**Rattus norvegicus Snap25 – Synaptosomal-associated protein 25 [P60881]**

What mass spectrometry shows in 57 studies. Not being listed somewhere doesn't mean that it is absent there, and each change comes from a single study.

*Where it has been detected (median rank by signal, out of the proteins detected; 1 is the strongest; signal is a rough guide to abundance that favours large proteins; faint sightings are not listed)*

- cerebral cortex [#41 of 3900 (1 study)]
- cultured neuronal cells [#58 of 6300 (1 study)]
- visual cortex [#53 of 1900 (1 study)]
- medial prefrontal cortex [#89 of 4500 (1 study)]
- nucleus accumbens [#120 of 5900 (2 studies, 95 to 150)]
- medial amygdala [#110 of 4500 (1 study)]
- hippocampus [#120 of 4200 (10 studies, middle half 100 to 140)]
- frontal cortex [#160 of 5800 (2 studies, 30 to 300)]
- cerebellar white matter [#160 of 4900 (1 study)]
- spinal cord [#170 of 5500 (4 studies, 160 to 310)]
- neocortex [#140 of 3300 (1 study)]
- cerebellum molecular layer [#200 of 5100 (1 study)]
- lateral septum [#240 of 3800 (1 study)]
- brain [#230 of 3200 (9 studies, middle half 100 to 540)]
- spinal dorsal horn [#190 of 1700 (1 study)]
- retina [#140 of 520 (2 studies, 97 to 180)]
- trigeminal ganglion [#760 of 4800 (1 study)]
- cortical neurons [#680 of 3300 (2 studies, 390 to 970)]
- INS-1 cells [#880 of 5000 (1 study)]
- PC12 cells [#740 of 3600 (3 studies, 120 to 2000)]
- neurointermediate lobe of pituitary [#1400 of 7400 (2 studies, 1200 to 1600)]
- INS-1 832/13 cells [#1100 of 3200 (1 study)]
- cochlea [#960 of 2000 (1 study)]
- INS-1E cells [#2300 of 10000 (1 study)]

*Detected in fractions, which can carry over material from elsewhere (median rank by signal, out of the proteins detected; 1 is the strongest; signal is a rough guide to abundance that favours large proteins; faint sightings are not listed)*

- hippocampus, synaptoneurosomes [#56 of 3800 (1 study)]
- brain, synaptic vesicles [#66 of 2300 (2 studies, 54 to 78)]
- striatum, membranes [#86 of 2400 (1 study)]
- prefrontal cortex, synaptosomes [#74 of 1800 (1 study)]
- frontal cortex, synaptosomes [#200 of 6700 (1 study)]
- hippocampus, synaptosomes [#120 of 2100 (1 study)]
- cultured neurons, membranes [#140 of 2300 (1 study)]
- prefrontal cortex, non-synaptic mitochondria [#130 of 960 (1 study)]
- cultured neuronal cells, culture medium [#220 of 2900 (1 study)]
- PC12 cells, culture medium [#180 of 1200 (1 study)]
- prefrontal cortex, synaptosol [#250 of 850 (1 study)]
- INS-1E cells, membranes [#1600 of 9300 (1 study)]
- INS-1E cells, nucleus [#2800 of 9300 (1 study)]

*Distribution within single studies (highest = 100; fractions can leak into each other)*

- brain 100
- fractions of INS-1E cells: membranes 100, whole 70, nucleus 50, cytoplasm 13

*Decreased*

- thapsigargin 200 nM (16 h) vs untreated — rat INS-1E insulinoma cells — 1.5x (n=2)
- thapsigargin 200 nM (24 h) vs untreated — rat INS-1E insulinoma cells — 1.7x (n=2)
- ATG5 knockout vs wild type — rat PC12 cells (total cell lysate) — 2.1x (n=3)

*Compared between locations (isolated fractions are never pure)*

- synaptic vesicle fraction vs synaptosome fraction — Rattus norvegicus brain — 1.9x higher (n=3)
- brain vs liver — Rattus norvegicus — quantified only in brain (n=3)
- cytoplasm vs total lysate — Rattus norvegicus INS-1E cells — 6.8x lower (n=3)
- liver vs brain — Rattus norvegicus — quantified only in brain (n=8, technical repeats)